Toxoplasma gondii Uncharacterized protein (TGGT1_312420)

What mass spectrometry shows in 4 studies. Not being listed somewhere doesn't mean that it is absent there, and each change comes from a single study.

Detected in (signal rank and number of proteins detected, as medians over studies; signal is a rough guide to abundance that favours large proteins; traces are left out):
- tachyzoites — no. 820 of 4800 (2 studies, 720 to 930)
- cultured cells — no. 730 of 2600 (1 study)

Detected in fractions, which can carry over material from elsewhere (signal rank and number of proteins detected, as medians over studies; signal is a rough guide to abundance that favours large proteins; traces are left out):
- tachyzoites, secreted proteins — no. 130 of 610 (1 study)

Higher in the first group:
- Toxoplasma gondii GT1 tachyzoites purified from infected human foreskin fibroblast cultures | iron depletion (deferoxamine) vs control | 1.5x (n=3)